# Proteins co-immunoprecipitated with mDia1 versus control IgG from mouse C2C12 myoblasts

mDia1 (gene Diaph1) is a formin that acts downstream of the small GTPase RhoA to assemble unbranched actin filaments, and in muscle cells it also influences myogenic transcription. Endogenous mDia1 was immunoprecipitated from proliferating mouse C2C12 myoblasts grown in high-serum growth medium. Precipitates were compared with those from a non-specific control IgG to separate likely binding partners from proteins that stick to the antibody or beads. The proteins were resolved by gel electrophoresis, digested in-gel and identified by label-free LC-MS/MS.

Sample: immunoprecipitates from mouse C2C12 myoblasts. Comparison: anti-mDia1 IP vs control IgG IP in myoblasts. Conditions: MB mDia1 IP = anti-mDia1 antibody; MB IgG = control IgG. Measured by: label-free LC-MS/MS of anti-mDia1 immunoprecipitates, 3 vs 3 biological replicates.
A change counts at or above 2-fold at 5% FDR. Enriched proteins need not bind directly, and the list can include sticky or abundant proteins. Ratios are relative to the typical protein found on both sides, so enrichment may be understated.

Of 126 proteins tested, 1 was enriched.

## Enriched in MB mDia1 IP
Gene	Name	Fold	Same direction in	q
Diaph1	Protein diaphanous homolog 1	80×	3/3	0.03

Only the bait itself, mDia1, separates clearly from the IgG control, and it is strongly enriched, which confirms that the antibody captured its target. Candidate partners in proliferating myoblasts did not stand out from background in this comparison, so weakly or transiently bound proteins may be missed.